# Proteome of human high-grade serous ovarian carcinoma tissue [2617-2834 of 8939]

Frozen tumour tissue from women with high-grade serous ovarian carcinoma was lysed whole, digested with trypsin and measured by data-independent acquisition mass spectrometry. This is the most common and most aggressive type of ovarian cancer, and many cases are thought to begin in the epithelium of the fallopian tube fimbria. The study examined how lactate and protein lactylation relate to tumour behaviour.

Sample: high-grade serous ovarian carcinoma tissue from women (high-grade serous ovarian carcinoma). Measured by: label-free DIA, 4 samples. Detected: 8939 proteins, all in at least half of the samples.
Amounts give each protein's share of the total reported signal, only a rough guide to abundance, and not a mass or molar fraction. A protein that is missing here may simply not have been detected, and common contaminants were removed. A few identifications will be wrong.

gene	protein	amount (ppm)	found in
PGM2L1	Glucose 1,6-bisphosphate synthase	48	4/4
DAG1	Dystroglycan 1	47	4/4
DERA	Deoxyribose-phosphate aldolase	47	4/4
FKBP5	Peptidyl-prolyl cis-trans isomerase FKBP5	47	4/4
MYO6	Unconventional myosin-VI	47	4/4
NDUFB8	NADH dehydrogenase [ubiquinone] 1 beta subcomplex subunit 8, mitochondrial	47	4/4
ANKH	Mineralization regulator ANKH	47	3/4
NUP35	Nucleoporin NUP35	47	4/4
RUSF1	RUS family member 1	47	4/4
NUP85	Nuclear pore complex protein Nup85	47	4/4
CA9	Carbonic anhydrase 9	47	3/4
SMARCD2	SWI/SNF-related matrix-associated actin-dependent regulator of chromatin subfamily D member 2	47	4/4
GOLGA2	Golgin subfamily A member 2	47	4/4
WDHD1	WD repeat and HMG-box DNA-binding protein 1	47	4/4
TNPO3	Transportin-3	47	4/4
CIAO1	Probable cytosolic iron-sulfur protein assembly protein CIAO1	47	4/4
SART1	U4/U6.U5 tri-snRNP-associated protein 1	47	4/4
BABAM1	BRISC and BRCA1-A complex member 1	47	4/4
AIDA	Axin interactor, dorsalization-associated protein	47	4/4
MRPL37	Large ribosomal subunit protein mL37	47	4/4
ASL	Argininosuccinate lyase	47	4/4
GSTM4	Glutathione S-transferase Mu 4	47	4/4
TXNDC9	Thioredoxin domain-containing protein 9	47	4/4
SORT1	Sortilin	47	4/4
CADPS	Calcium-dependent secretion activator 1	47	4/4
PTER	N-acetyltaurine hydrolase	47	4/4
LIPT2	Octanoyl-[acyl-carrier-protein]:protein N-octanoyltransferase LIPT2, mitochondrial	46	4/4
SERPINA7	Thyroxine-binding globulin	46	4/4
RFC4	Replication factor C subunit 4	46	4/4
CD55	Complement decay-accelerating factor	46	4/4
MAD1L1	Mitotic spindle assembly checkpoint protein MAD1	46	4/4
ACADS	Short-chain specific acyl-CoA dehydrogenase, mitochondrial	46	4/4
SLC12A2	Solute carrier family 12 member 2	46	4/4
SH3GLB1	Endophilin-B1	46	4/4
GBA1	Lysosomal acid glucosylceramidase	46	4/4
CHTOP	Chromatin target of PRMT1 protein	46	4/4
SMIM20	Small integral membrane protein 20	46	4/4
NELFA	Negative elongation factor A	46	4/4
PDPR	Pyruvate dehydrogenase phosphatase regulatory subunit, mitochondrial	46	4/4
RHOT2	Mitochondrial Rho GTPase 2	46	4/4
DTX3L	E3 ubiquitin-protein ligase DTX3L	46	4/4
PDK1	[Pyruvate dehydrogenase (acetyl-transferring)] kinase isozyme 1, mitochondrial	46	4/4
CAMK2D	Calcium/calmodulin-dependent protein kinase type II subunit delta	46	4/4
UFSP2	Ufm1-specific protease 2	46	4/4
CDK2	Cyclin-dependent kinase 2	46	4/4
SUOX	Sulfite oxidase, mitochondrial	46	4/4
PPIL3	Peptidyl-prolyl cis-trans isomerase-like 3	46	4/4
CUEDC2	CUE domain-containing protein 2	46	4/4
TUBAL3	Tubulin alpha chain-like 3	46	4/4
NCOA7	Nuclear receptor coactivator 7	46	4/4
PROS1	Vitamin K-dependent protein S	46	4/4
GGA2	ADP-ribosylation factor-binding protein GGA2	46	4/4
PTGES2	Prostaglandin E synthase 2	46	4/4
PLEK	Pleckstrin	46	4/4
MYH14	Myosin-14	46	4/4
TBL3	Transducin beta-like protein 3	46	4/4
RNF7	RING-box protein 2	46	4/4
NPLOC4	Nuclear protein localization protein 4 homolog	46	4/4
MTREX	Exosome RNA helicase MTR4	46	4/4
COMTD1	Catechol O-methyltransferase domain-containing protein 1	46	4/4
MRPS16	Small ribosomal subunit protein bS16m	46	4/4
EPHX2	Bifunctional epoxide hydrolase 2	46	4/4
WDR44	WD repeat-containing protein 44	46	4/4
IMP4	U3 small nucleolar ribonucleoprotein protein IMP4	46	4/4
CNOT10	CCR4-NOT transcription complex subunit 10	46	4/4
SF3B4	Splicing factor 3B subunit 4	46	4/4
CAVIN3	Caveolae-associated protein 3	45	4/4
LARS2	Leucine--tRNA ligase, mitochondrial	45	4/4
IGF2R	Cation-independent mannose-6-phosphate receptor	45	4/4
SLC4A2	Anion exchange protein 2	45	4/4
RTF1	RNA polymerase-associated protein RTF1 homolog	45	4/4
MTX1	Metaxin-1	45	4/4
PRKAA1	5'-AMP-activated protein kinase catalytic subunit alpha-1	45	4/4
POLR2L	DNA-directed RNA polymerases I, II, and III subunit RPABC5	45	4/4
NT5C	5'(3')-deoxyribonucleotidase, cytosolic type	45	4/4
DDX19A	ATP-dependent RNA helicase DDX19A	45	4/4
MEPCE	7SK snRNA methylphosphate capping enzyme	45	4/4
TRNT1	CCA tRNA nucleotidyltransferase 1, mitochondrial	45	4/4
MMUT	Methylmalonyl-CoA mutase, mitochondrial	45	4/4
MBOAT7	Membrane-bound acylglycerophosphatidylinositol O-acyltransferase MBOAT7	45	4/4
LAMA5	Laminin subunit alpha-5	45	4/4
FAF1	FAS-associated factor 1	45	4/4
DDX60	Probable ATP-dependent RNA helicase DDX60	45	4/4
MRPS18A	Large ribosomal subunit protein mL66	45	4/4
MAN2B2	Epididymis-specific alpha-mannosidase	45	4/4
PPP3R1	Calcineurin subunit B type 1	45	4/4
P4HA2	Prolyl 4-hydroxylase subunit alpha-2	45	4/4
GIGYF2	GRB10-interacting GYF protein 2	45	4/4
NECTIN2	Nectin-2	45	4/4
ARFGAP1	ADP-ribosylation factor GTPase-activating protein 1	45	4/4
RPP30	Ribonuclease P protein subunit p30	45	4/4
HDAC1	Histone deacetylase 1	45	4/4
SEPTIN8	Septin-8	45	4/4
MRPL11	Large ribosomal subunit protein uL11m	45	4/4
EFL1	Elongation factor-like GTPase 1	45	4/4
PDP1	[Pyruvate dehydrogenase [acetyl-transferring]]-phosphatase 1, mitochondrial	45	4/4
MRPL13	Large ribosomal subunit protein uL13m	45	4/4
CARS2	Probable cysteine--tRNA ligase, mitochondrial	45	4/4
AGL	Glycogen debranching enzyme	45	4/4
CYBC1	Cytochrome b-245 chaperone 1	45	4/4
DPAGT1	UDP-N-acetylglucosamine--dolichyl-phosphate N-acetylglucosaminephosphotransferase	45	4/4
STRN3	Striatin-3	44	4/4
PPP4C	Serine/threonine-protein phosphatase 4 catalytic subunit	44	4/4
CRLF3	Cytokine receptor-like factor 3	44	4/4
GAPVD1	GTPase-activating protein and VPS9 domain-containing protein 1	44	4/4
IGLV3-19	Immunoglobulin lambda variable 3-19	44	4/4
SGTA	Small glutamine-rich tetratricopeptide repeat-containing protein alpha	44	4/4
TSG101	Tumor susceptibility gene 101 protein	44	4/4
UAP1	UDP-N-acetylhexosamine pyrophosphorylase	44	4/4
GTF3C1	General transcription factor 3C polypeptide 1	44	4/4
KLKB1	Plasma kallikrein	44	4/4
MCEE	Methylmalonyl-CoA epimerase, mitochondrial	44	4/4
IGLV3-27	Immunoglobulin lambda variable 3-27	44	4/4
HSPA14	Heat shock 70 kDa protein 14	44	4/4
TBC1D15	TBC1 domain family member 15	44	4/4
RABAC1	Prenylated Rab acceptor protein 1	44	4/4
MRPS23	Small ribosomal subunit protein mS23	44	4/4
RPP40	Ribonuclease P protein subunit p40	44	4/4
STAM	Signal transducing adapter molecule 1	44	4/4
LHPP	Phospholysine phosphohistidine inorganic pyrophosphate phosphatase	44	4/4
COL4A1	Collagen alpha-1(IV) chain	44	4/4
TSPAN3	Tetraspanin-3	44	4/4
SYNJ2BP	Synaptojanin-2-binding protein	44	4/4
PC	Pyruvate carboxylase, mitochondrial	44	4/4
ICAM1	Intercellular adhesion molecule 1	44	4/4
CASP4	Caspase-4	44	4/4
TSFM	Elongation factor Ts, mitochondrial	44	4/4
ARHGAP35	Rho GTPase-activating protein 35	44	4/4
PAAF1	Proteasomal ATPase-associated factor 1	44	4/4
TSC22D4	TSC22 domain family protein 4	44	4/4
CBR4	3-oxoacyl-[acyl-carrier-protein] reductase	44	4/4
ADI1	Acireductone dioxygenase	44	4/4
ERLEC1	Endoplasmic reticulum lectin 1	44	4/4
AKR1B10	Aldo-keto reductase family 1 member B10	44	4/4
AIF1	Allograft inflammatory factor 1	44	4/4
ANKFY1	Rabankyrin-5	44	4/4
RNMT	mRNA cap guanine-N(7) methyltransferase	44	4/4
MRPS6	Small ribosomal subunit protein bS6m	44	4/4
SLC25A20	Mitochondrial carnitine/acylcarnitine carrier protein	44	4/4
CD2BP2	CD2 antigen cytoplasmic tail-binding protein 2	44	4/4
MIA3	Transport and Golgi organization protein 1 homolog	44	4/4
NID2	Nidogen-2	44	4/4
DDX24	ATP-dependent RNA helicase DDX24	44	4/4
AGFG1	Arf-GAP domain and FG repeat-containing protein 1	44	4/4
COPS7B	COP9 signalosome complex subunit 7b	44	4/4
ADD3	Gamma-adducin	43	4/4
PKN1	Serine/threonine-protein kinase N1	43	4/4
MRPL24	Large ribosomal subunit protein uL24m	43	4/4
SH3GLB2	Endophilin-B2	43	4/4
MGMT	Methylated-DNA--protein-cysteine methyltransferase	43	4/4
GGPS1	Geranylgeranyl pyrophosphate synthase	43	4/4
ARID1A	AT-rich interactive domain-containing protein 1A	43	4/4
C19orf53	Leydig cell tumor 10 kDa protein homolog	43	4/4
SH3PXD2B	SH3 and PX domain-containing protein 2B	43	4/4
SNX27	Sorting nexin-27	43	4/4
PLXNB2	Plexin-B2	43	4/4
MMS19	MMS19 nucleotide excision repair protein homolog	43	4/4
LYPLAL1	Lysophospholipase-like protein 1	43	4/4
CHMP6	Charged multivesicular body protein 6	43	4/4
TAF15	TATA-binding protein-associated factor 2N	43	4/4
LZTFL1	Leucine zipper transcription factor-like protein 1	43	4/4
BAG2	BAG family molecular chaperone regulator 2	43	4/4
DHX30	ATP-dependent RNA helicase DHX30	43	4/4
FADD	FAS-associated death domain protein	43	4/4
GATD1	Glutamine amidotransferase-like class 1 domain-containing protein 1	43	4/4
PTPRC	Receptor-type tyrosine-protein phosphatase C	43	4/4
AGPAT3	1-acyl-sn-glycerol-3-phosphate acyltransferase gamma	43	4/4
CTBP2	C-terminal-binding protein 2	43	4/4
PPIC	Peptidyl-prolyl cis-trans isomerase C	43	4/4
ROMO1	Reactive oxygen species modulator 1	43	4/4
NDUFAF2	NADH dehydrogenase [ubiquinone] 1 alpha subcomplex assembly factor 2	43	4/4
GABARAPL2	Gamma-aminobutyric acid receptor-associated protein-like 2	43	4/4
DNAJA3	DnaJ homolog subfamily A member 3, mitochondrial	43	4/4
DNAAF5	Dynein axonemal assembly factor 5	43	4/4
MRC2	C-type mannose receptor 2	43	4/4
CARMIL1	F-actin-uncapping protein LRRC16A	43	4/4
ITGA6	Integrin alpha-6	43	4/4
MRPS35	Small ribosomal subunit protein mS35	43	4/4
ABHD12	Lysophosphatidylserine lipase ABHD12	43	4/4
CLEC3B	Tetranectin	43	4/4
SLFN5	Schlafen family member 5	43	4/4
DCTD	Deoxycytidylate deaminase	43	4/4
AP1G2	AP-1 complex subunit gamma-like 2	43	4/4
MRPL4	Large ribosomal subunit protein uL4m	43	4/4
IRF9	Interferon regulatory factor 9	43	4/4
LAGE3	EKC/KEOPS complex subunit LAGE3	43	4/4
GIT2	ARF GTPase-activating protein GIT2	43	4/4
NPM3	Nucleoplasmin-3	43	4/4
FRMPD1	FERM and PDZ domain-containing protein 1	43	4/4
CAPN5	Calpain-5	43	4/4
CPQ	Carboxypeptidase Q	43	4/4
ENDOD1	Endonuclease domain-containing 1 protein	43	4/4
GSTZ1	Maleylacetoacetate isomerase	43	4/4
IGHV4-28	Immunoglobulin heavy variable 4-28	43	4/4
MRPS17	Small ribosomal subunit protein uS17m	43	4/4
CMPK2	UMP-CMP kinase 2, mitochondrial	43	4/4
IGHV2-5	Immunoglobulin heavy variable 2-5	43	4/4
PTK2	Focal adhesion kinase 1	43	4/4
SCAMP1	Secretory carrier-associated membrane protein 1	42	4/4
PPP4R3A	Serine/threonine-protein phosphatase 4 regulatory subunit 3A	42	4/4
PPP1R12A	Protein phosphatase 1 regulatory subunit 12A	42	4/4
SWAP70	Switch-associated protein 70	42	4/4
RAB22A	Ras-related protein Rab-22A	42	4/4
ATG3	Ubiquitin-like-conjugating enzyme ATG3	42	4/4
SAMD9	Sterile alpha motif domain-containing protein 9	42	4/4
DNAJC13	DnaJ homolog subfamily C member 13	42	4/4
TMOD3	Tropomodulin-3	42	4/4
CAP2	Adenylyl cyclase-associated protein 2	42	4/4
PTCD3	Small ribosomal subunit protein mS39	42	4/4
SLC25A22	Mitochondrial glutamate carrier 1	42	4/4
LCLAT1	Lysocardiolipin acyltransferase 1	42	4/4
PRP4K	Serine/threonine-protein kinase PRP4 homolog	42	4/4
C11orf98	Uncharacterized protein C11orf98	42	4/4
CHERP	Calcium homeostasis endoplasmic reticulum protein	42	4/4
CSNK2A2	Casein kinase II subunit alpha'	42	4/4
SDF2L1	Stromal cell-derived factor 2-like protein 1	42	4/4
MEAF6	Chromatin modification-related protein MEAF6	42	4/4
EIF2B4	Translation initiation factor eIF2B subunit delta	42	4/4